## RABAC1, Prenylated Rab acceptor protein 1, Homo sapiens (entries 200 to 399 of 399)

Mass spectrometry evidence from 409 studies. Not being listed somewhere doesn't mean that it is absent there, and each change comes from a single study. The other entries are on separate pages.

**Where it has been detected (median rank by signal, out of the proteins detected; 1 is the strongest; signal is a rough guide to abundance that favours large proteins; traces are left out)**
AML cells  no. 3800 of 6600 (1 study)
QBI-293 cells  no. 3900 of 7000 (1 study)
KMS-34 cells  no. 3200 of 4700 (1 study)
Caco-2 cells  no. 3800 of 6300 (2 studies, 3500 to 4000)
LS180 cells  no. 5000 of 11000 (1 study)
exocrine pancreas parenchyma  no. 3700 of 5900 (1 study)
THP-1 cells  no. 3800 of 6200 (3 studies, 3500 to 4900)
SK-MEL-147 cells  no. 4300 of 8000 (1 study)
U937 cells  no. 3700 of 5800 (2 studies, 2900 to 4500)
stem cell-derived cerebral organoids  no. 3600 of 5600 (1 study)
A549-ACE2 cells  no. 3900 of 6300 (1 study)
VCaP cells  no. 3900 of 6300 (2 studies, 2900 to 4800)
melanoma  no. 4200 of 7400 (2 studies, 4100 to 4300)
metastatic pancreatic ductal adenocarcinoma tumor  no. 4100 of 7000 (1 study)
HAP1 cells  no. 4200 of 7100 (4 studies, 3100 to 4900)
A549-hACE2 cells  no. 4000 of 6700 (1 study)
synovial fibroblasts  no. 3800 of 6000 (1 study)
TT cells  no. 4500 of 8100 (1 study)
SU.86.86 cells  no. 4400 of 7900 (1 study)
pancreatic duct-like organoids  no. 3600 of 5200 (2 studies, 3000 to 4200)
A2780 cells  no. 4000 of 6300 (2 studies, 2500 to 5500)
Ishikawa cells  no. 4100 of 6800 (1 study)
MIA PaCa-2 cells  no. 3900 of 6100 (5 studies, 1300 to 4500)
A549 cells (Homo sapiens with Influenza B virus)  no. 3700 of 5300 (1 study)
LPS141 cells  no. 4100 of 6600 (1 study)
T-REx-293 cells  no. 3600 of 5200 (1 study)
brain microvascular endothelial cells  no. 3700 of 5300 (3 studies, 3300 to 4500)
HCT116 cells  no. 4300 of 7400 (9 studies, middle half 4000 to 4500)
N/TERT-1 keratinocytes  no. 4200 of 6900 (1 study)
hTERT RPE-1 cells  no. 4000 of 6100 (2 studies, 2100 to 5800)
mobilized peripheral blood CD34+ cells  no. 4600 of 8300 (1 study)
A-498 cells  no. 4400 of 7400 (1 study)
kidney cortex  no. 4000 of 6200 (1 study)
WM239A cells  no. 4400 of 7200 (1 study)
A549-hACE2 cells (Homo sapiens with Severe acute respiratory syndrome coronavirus 2)  no. 4200 of 6700 (1 study)
iPSC-derived dopaminergic neurons  no. 4900 of 8800 (1 study)
astrocytes (Homo sapiens with Human immunodeficiency virus 1 with Severe acute respiratory syndrome coronavirus 2)  no. 3900 of 5600 (1 study)
Huh7 cells (Homo sapiens with SARS coronavirus)  no. 4200 of 6500 (1 study)
leukemic stem/progenitor cells  no. 4600 of 7800 (1 study)
MM.1S cells  no. 4500 of 7600 (2 studies, 3700 to 5400)
MV4-11 cells  no. 4700 of 8100 (2 studies, 4300 to 5100)
osteoblasts  no. 4400 of 7100 (1 study)
NCI-H292 cells  no. 4100 of 6000 (1 study)
thoracic aorta  no. 4400 of 6800 (1 study)
A549-ACE2 cells (Homo sapiens with Severe acute respiratory syndrome coronavirus 2)  no. 4200 of 6300 (1 study)
SK-MEL-2 cells  no. 4400 of 6600 (1 study)
mesenchymal stem cells  no. 4400 of 6800 (1 study)
OVCAR-8 cells  no. 4200 of 6000 (1 study)
lentoid bodies  no. 5100 of 8700 (1 study)
HFFF2 cells  no. 4500 of 6700 (1 study)
RCC4 cells  no. 4400 of 6300 (1 study)
1321N1 cells  no. 5700 of 11000 (1 study)
HaCaT cells  no. 5000 of 8400 (3 studies, 3400 to 6500)
K029A cells  no. 4500 of 6600 (1 study)
PSN1 cells  no. 5300 of 8900 (1 study)
Huh7 cells (Homo sapiens with MERS coronavirus)  no. 4700 of 6900 (1 study)
RKO cells  no. 4900 of 7400 (1 study)
embryoid bodies  no. 5500 of 9000 (1 study)
ARPE-19 cells  no. 5300 of 8300 (1 study)
HT-1080 cells  no. 5300 of 8200 (3 studies, 2400 to 6000)
induced neurons  no. 5500 of 8700 (2 studies, 4400 to 6600)
osteosarcoma cells  no. 4900 of 7100 (1 study)
medulloblastoma  no. 5300 of 8200 (1 study)
iPSC-derived retinal pigment epithelium  no. 5100 of 7600 (1 study)
medulloblastoma tumor  no. 5400 of 8300 (1 study)
foreskin fibroblasts  no. 5000 of 7200 (1 study)
LP-1 cells  no. 5400 of 8100 (1 study)
colon organoids  no. 5200 of 7500 (1 study)
A549 cells (Homo sapiens with Influenza A virus)  no. 5600 of 8600 (3 studies, 3800 to 5700)
COR-L24 cells  no. 5700 of 8500 (1 study)
prefrontal cortex  no. 5800 of 8500 (1 study)
kidney tubular epithelial cells  no. 6200 of 9200 (1 study)

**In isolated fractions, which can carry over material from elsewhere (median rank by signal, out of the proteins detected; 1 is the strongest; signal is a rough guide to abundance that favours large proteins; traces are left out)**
IMR-90 cells, soluble fraction  no. 760 of 7100 (1 study)
MRC-5 cells, membranes  no. 520 of 2800 (1 study)
ARPE-19 cells, late endosomes  no. 510 of 2400 (1 study)
ARPE-19 cells, early endosomes  no. 580 of 2600 (1 study)
rhabdomyosarcoma cells, membranes  no. 840 of 4500 (1 study)
HEK293F cells, microsomes  no. 750 of 3500 (1 study)
MDA-MB-231 cells, membranes  no. 910 of 4300 (1 study)
SK-N-BE(2)-C cells, plasma membrane  no. 980 of 4900 (1 study)
SK-N-AS cells, plasma membrane  no. 930 of 4400 (1 study)
IMR-5 cells, plasma membrane  no. 980 of 4500 (1 study)
HEK293 cells, mitochondria  no. 1400 of 7000 (2 studies, 710 to 2100)
induced pluripotent stem cells, mitochondria-enriched membranes  no. 970 of 3300 (1 study)
neuroblastoma xenograft, plasma membrane  no. 1100 of 4300 (1 study)
engineered vascular tissue, soluble extract  no. 1700 of 8100 (1 study)
glioblastoma cells, mitochondria-associated membranes  no. 2200 of 7500 (1 study)

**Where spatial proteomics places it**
Golgi apparatus, including endosome and lysosome  HCC827 cells, MCF7 cells, NCI-H322 cells

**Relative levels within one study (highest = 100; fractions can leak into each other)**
thyroid cancer cells 100, breast cancer cell lines 43, central nervous system cancer cell lines 42, ovary cancer cell lines 41, down to haematopoietic and lymphoid cancer cell lines 18
HCC1419 cells 100, MDA-MB-157 cells 64, SUM149PT cells 63, CAL-51 cells 59, down to HCC38 cells 49
hepatic stellate cells 100, hepatocytes 65, liver sinusoidal endothelial cells 58, Kupffer cells 10
foreskin fibroblasts 100, embryonic stem cells 78, embryoid bodies 52
G-361 cells 100, SK-MEL-3 cells 53, RPMI-7951 cells 40, SH-4 cells 27, down to A375 cells 20
stromal vascular fraction 100, white adipose tissue 58
SNU-182 cells 100, SNU-387 cells 97, PLC/PRF/5 cells 94, HepG2 cells 58, down to Hep3B cells 19
MCF7 cells 100, A431 cells 65, SK-MEL-2 cells 60, NCI-H1975 cells 51, down to K562 cells 20
SW1990 cells 100, MIA PaCa-2 cells 44, PANC-1 cells 10, HPAC cells 4, down to AsPC-1 cells 2
fractions of neural stem cells: whole 100, cytosol 89, nucleus 44

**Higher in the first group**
6 Gy irradiation (48 h) vs untreated, in PBRM1 knockout cells — human 1BR3-hTERT immortalized fibroblasts — 1.4x (n=2)
adipogenic differentiation (14 days) vs undifferentiated — human bone marrow-derived mesenchymal stromal cells expanded in culture — 3.8x (n=5)
20 µM E2 vs untreated — human BT474 breast cancer cells — 2.1x (n=4)
development group (neonates and infants) vs children and adults — brain microvessels isolated from post-mortem human cortex — 1.9x (n=10)
differentiated cells vs stem cells — differentiated epithelial cells of human colon organoids grown in vitro vs stem cells of human colon organoids grown in vitro — 1.7x (n=3)
1% O2 vs 20% O2 for 7 days — primary human coronary artery endothelial cells cultured for 7 days — 2.1x (n=5)
STM METTL3 inhibitor vs DMSO — cultured human cells — 1.3x (n=4)
gefitinib-resistant HCC827/GR vs parental HCC827 — human HCC827 lung adenocarcinoma cells — 1.6x (n=3)
MG132 vs untreated, in wild type — cytosolic fraction of human HEK293 cells — 3.4x (n=3)
TSPAN3 overexpression vs CD63 overexpression — extracellular vesicles from human HEK-293T cells — 2.3x (n=3)
cysteine-free medium vs complete medium (24 h) — human HEK293T cells — 1.7x (n=4)
MG132 vs DMSO in cysteine-free medium — human HEK293T cells — 3.1x (n=4)
RSL3 vs vehicle (DMSO) — human HT-1080 fibrosarcoma cells — 1.5x (n=3)
PHD2 and GSTP1 double knockout vs control — human HT29 colorectal cancer cells — 1.8x (n=3)
25 µM mitragynine (24 h) vs DMSO vehicle — human HT-29 colorectal adenocarcinoma cells — 1.8x (n=5)
50 µM mitragynine (24 h) vs DMSO vehicle — human HT-29 colorectal adenocarcinoma cells — 2.5x (n=5)
ionizing radiation-induced senescence vs proliferating cells — human hTERT RPE-1 retinal pigment epithelial cells — 2x (n=4)
serum starvation (0.01% FBS, 1 day) vs complete medium — proliferative early-passage human IMR90 lung fibroblasts — 1.5x (n=3)
induced hepatocytes vs iPSCs, both control — induced hepatocytes differentiated from human iPSCs in culture vs human induced pluripotent stem cells — 1.9x (n=5)
day 17 of differentiation vs day 0 — human induced pluripotent stem cells differentiated into keratinocytes in culture — 2.3x (n=5)
day 7 of differentiation vs day 0 iPSCs — human Ff-I01 iPSCs differentiated into hepatocyte-like cells in 2D culture — 2.1x (n=3)
day 9 of differentiation vs day 0 iPSCs — human Ff-I01 iPSCs differentiated into hepatocyte-like cells in 2D culture — 1.5x (n=3)
day 11 of differentiation vs day 0 iPSCs — human Ff-I01 iPSCs differentiated into hepatocyte-like cells in 2D culture — 1.7x (n=3)
day 13 of differentiation vs day 0 iPSCs — human Ff-I01 iPSCs differentiated into hepatocyte-like cells in 2D culture — 2.8x (n=3); this study has 2 more such comparisons
pitavastatin (24 h) vs DMSO, in BRAF-inhibitor resistant cells — human K029A melanoma cells — 1.8x (n=3)
CDS2 knockout vs control sgRNA — human K562 leukemia cells — 3.4x (n=4)
ATP6V1E1 knockdown vs non-targeting control — lysosomes isolated by Lyso-IP from human K562 CRISPRi cells (total lysosomal extract) — 3.6x (n=3)
imatinib-resistant ImR vs parental K562, both drug-free — human K562 chronic myeloid leukemia cells and their imatinib-resistant derivative ImR — 1.5x (n=4)
differentiation day 4 (96 h) vs proliferating myoblasts (day -1) — immortalized human KM155C25 skeletal muscle satellite cells — 1.4x (n=3)
10 nM R1881 vs ethanol vehicle — human LNCaP cells grown in charcoal-stripped serum medium — 3x (n=3)
CL1-5 cell line vs CL1-0 cell line — membrane proteins from human lung adenocarcinoma cell lines — 1.9x (n=3)
TGF-β1 (10 days) vs untreated — human MCF10A cells — 2.6x (n=2)
co-culture with neural progenitor cells vs spheroids alone — human MCF-7 breast cancer cells FACS-sorted from 3D spheroids — 1.6x (n=4)
palbociclib (7 days) vs DMSO, in serum-containing medium — human MDA-MB-231 breast cancer cells — 1.9x (n=2)
palbociclib (7 days) vs DMSO, serum-free medium for the last 24 h — human MDA-MB-231 breast cancer cells — 1.5x (n=3)
wheldone (1 µM, 24 h) vs DMSO — human OV231 ovarian cancer cells — 1.9x (n=3)
MEK inhibitor (72 h) vs DMSO — human high-grade serous ovarian cancer cells — 1.7x (n=3)
JWJ-01-306 (5 days) vs DMSO — human pancreatic ductal adenocarcinoma cells — 2x (n=3)
sotorasib plus JWJ-01-306 vs sotorasib alone (5 days) — human pancreatic ductal adenocarcinoma cells — 2.1x (n=3)
day 18 vs day 0 of neuronal induction, 2D culture — human ReNcell neural stem cells differentiated into neurons — 1.5x (n=2)
10 µM TBBPA vs DMSO (8 days) — in vitro differentiated human SGBS adipocytes — 1.7x (n=4)
retinoic acid in 10% FBS for 6 days vs undifferentiated — human SH-SY5Y neuroblastoma cells — 2.9x (n=3)
retinoic acid then retinoic acid plus TPA in 10% FBS for 6 days vs undifferentiated — human SH-SY5Y neuroblastoma cells — 2.8x (n=3)
retinoic acid in 3% FBS for 6 days vs undifferentiated — human SH-SY5Y neuroblastoma cells — 3.6x (n=3)
CDS2 knockout vs control sgRNA — human SK-MEL-2 melanoma cells — 1.8x (n=4)
EZH2 inhibitor vs DMSO — human SU-DHL-6 diffuse large B cell lymphoma cells — 1.9x (n=4)
DOT1L inhibitor plus EZH2 inhibitor vs DMSO — human SU-DHL-6 diffuse large B cell lymphoma cells — 1.9x (n=4)
hypoxia vs normoxia, both at pH 6.4 — human SW1222 colorectal cancer cells — 2.1x (n=3)
acidic pH 6.4 vs pH 7.4, both in hypoxia — human SW1222 colorectal cancer cells — 1.5x (n=3)
TBXT-inhibiting DARPin D4 vs control DARPin E3_5, both with non-targeting sgRNA — human UM-Chor1 chordoma cells expressing Cas9 — 2.1x (n=3)
1 nM R1881 for 14 h vs DMSO — human VCaP prostate cancer cells after 2 days in hormone-deprived medium — 1.6x (n=3)
1 nM R1881 for 28 h vs DMSO — human VCaP prostate cancer cells after 2 days in hormone-deprived medium — 1.9x (n=3)

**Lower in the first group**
NS1 G184R vs NS1 G184 virus (dsRNA-binding mutant, F103/M106 background) — human A549 cells — 2.9x (n=6)
SARS-CoV-2 infection (24 h) vs mock — human Calu-3 cells — 1.4x (n=3)
day 25 vs day 0 of differentiation — human cerebral organoids derived from stem cells — 1.3x (n=4)
cortical organoids (IDMA medium) vs undifferentiated iPSCs — 10-week cortical organoids differentiated from human induced pluripotent stem cells vs human induced pluripotent stem cells (UCLiOO017-A-1 line) — 2.6x (n=3)
embryoid body differentiation vs undifferentiated stem cells — embryoid bodies differentiated from human H9 embryonic stem cells vs human H9 embryonic stem cells — 1.5x (n=3)
embryoid body differentiation vs undifferentiated stem cells — embryoid bodies differentiated from human HS980 embryonic stem cells vs human HS980 embryonic stem cells — 1.3x (n=3)
non-peripartum cardiomyopathy vs healthy donors — left ventricular myocardium of adult women — 1.5x (n=4)
BI03058451 (1 µM, 24 h) vs DMSO — human HEK293 cells — 1.9x (n=3)
cycloheximide (100 µg/ml, 24 h) vs DMSO — human HEK293 cells — 1.8x (n=3)
CC-885 (1 µM, 24 h) vs DMSO — human HEK293 cells — 1.8x (n=3)
HNF4A DNA-binding domain deletion vs wild type, at day 9 — hepatic progenitor cells (day 9 of differentiation) derived from human embryonic stem cells — 3.1x (n=4)
HNF4A SUMO consensus motif mutant (K365R, D367A) vs wild type, at day 9 — hepatic progenitor cells (day 9 of differentiation) derived from human embryonic stem cells — 1.7x (n=4)
HNF4A DNA-binding domain deletion vs wild type, at day 16 — immature hepatocytes (day 16 of differentiation) derived from human embryonic stem cells — 1.6x (n=4)
diclofenac plus interleukin-6 vs interleukin-6 alone — human HepG2 hepatoma cells — 2.4x (n=3)
diclofenac vs DMSO vehicle — human HepG2 hepatoma cells — 2.7x (n=3)
MVA infection (8 h) vs mock-infected — human HFFF-TERT telomerase-immortalised foreskin fibroblasts — 1.6x (n=2)
MVA infection (12 h) vs mock-infected — human HFFF-TERT telomerase-immortalised foreskin fibroblasts — 1.9x (n=2)
MVA infection (18 h) vs mock-infected — human HFFF-TERT telomerase-immortalised foreskin fibroblasts — 1.9x (n=2)
MVA infection with cytosine arabinoside (18 h) vs mock-infected — human HFFF-TERT telomerase-immortalised foreskin fibroblasts — 1.5x (n=2)
narciclasine (24 h) vs DMSO — human HMC3 microglial cells — 1.6x (n=3)
Ngn2-induced neurons (18 days) vs hiPSCs — human hiPSC-derived Ngn2-induced neurons vs human hiPSCs — 6.8x (n=2)
passage 0 vs day 17 of differentiation — human induced pluripotent stem cells differentiated into keratinocytes in culture — 2.4x (n=5)
day 3 of neuronal differentiation vs undifferentiated iPSCs — human KOLF2.1J iPSCs differentiated into neurons in culture — 1.8x (n=5)
day 7 of neuronal differentiation vs undifferentiated iPSCs — human KOLF2.1J iPSCs differentiated into neurons in culture — 1.8x (n=5)
day 10 of neuronal differentiation vs undifferentiated iPSCs — human KOLF2.1J iPSCs differentiated into neurons in culture — 1.8x (n=5)
day 14 of neuronal differentiation vs undifferentiated iPSCs — human KOLF2.1J iPSCs differentiated into neurons in culture — 1.8x (n=5); this study has 2 more such comparisons
pitavastatin plus GGPP vs pitavastatin alone, in BRAF-inhibitor resistant cells — human K029A melanoma cells — 1.6x (n=3)
large cell neuroendocrine carcinoma vs adenocarcinoma — early-stage non-small cell lung cancer tumours — 1.4x (n=10)
β-boswellic acid (50 µM, 48 h) vs untreated — human PC-3 prostate cancer cells — 1.6x (n=3)
enlarged cells vs contact-inhibited cells, both in palbociclib for 6 days — human RPE1 cells arrested in G1 with palbociclib — 1.3x (n=3)
4 days vs 0 min of differentiation — human pluripotent stem cells differentiating into cerebral organoids — 1.4x (n=4)
8 days vs 0 min of differentiation — human pluripotent stem cells differentiating into cerebral organoids — 1.3x (n=4)
SW620 vs SW480 cells — human SW620 colorectal adenocarcinoma cells vs human SW480 colorectal adenocarcinoma cells — 2.5x (n=3)
MVA infection (12 h) vs mock-infected (12 h) — PMA-differentiated human THP-1 macrophages — 1.5x (n=2)
MVA infection with cytosine arabinoside (12 h) vs mock-infected (12 h) — PMA-differentiated human THP-1 macrophages — 1.5x (n=2)

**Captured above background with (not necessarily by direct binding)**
CLN3-HA pull-down in complete medium vs control pull-down — anti-HA immunoprecipitates from human ARPE19 cells with doxycycline-inducible CLN3-HA — quantified only in CLN3 basal (n=3)
CLN3-HA pull-down under starvation vs control pull-down — anti-HA immunoprecipitates from human ARPE19 cells with doxycycline-inducible CLN3-HA — quantified only in CLN3 starved (n=3)
TMEM192-3xHA vs TMEM192-2xFLAG IP, in parental cells — lysosome immunoprecipitations from human 293T cells expressing tagged TMEM192 — quantified only in PAR HA LysoIP (n=4)

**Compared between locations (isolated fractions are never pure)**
late vs early endosomes, infected without amphotericin B — Homo sapiens A549 cells — 3.1x lower (n=3)
HepG2 cells vs PH5CH hepatocytes — Homo sapiens — 1.5x higher (n=3)
KURAMOCHI vs NIHOVCAR3 cells — Homo sapiens — 1.5x higher (n=6)
nucleus vs whole cell input — human neural stem cells — 2.3x lower (n=4)
nucleus vs cytosol — human neural stem cells — 1.9x lower (n=4)
islets vs exocrine tissue, non-pregnant — Homo sapiens — 2x higher (n=6)
RKO cells vs iPSCs — Homo sapiens — 2.5x lower (n=3)
fibroblast-like synoviocytes vs mesenchymal stromal cells — Homo sapiens — 1.9x lower (n=5)
whole adipose tissue vs stromal vascular fraction — Homo sapiens — 1.6x lower (n=7)

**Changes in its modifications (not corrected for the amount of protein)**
S17 phosphorylation (Q9UI14): vvDD-IL2 vaccinia virus infection vs mock — human PANC-1 pancreatic carcinoma cells — 1.9x higher (n=4)
T41 phosphorylation (Q9UI14): glucagon vs vehicle — human hepatocellular carcinoma cells, phosphopeptide-enriched — 41x higher (n=4)